Cavia porcellus PFKP ATP-dependent 6-phosphofructokinase

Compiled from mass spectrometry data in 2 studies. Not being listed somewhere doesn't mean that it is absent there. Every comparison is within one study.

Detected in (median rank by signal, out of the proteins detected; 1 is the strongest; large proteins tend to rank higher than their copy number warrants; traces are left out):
  retina; rank 140 of 6600 (1 study)
  choroid; rank 430 of 6700 (1 study)
  sclera; rank 680 of 6100 (1 study)
  cochlea; rank 780 of 1300 (1 study)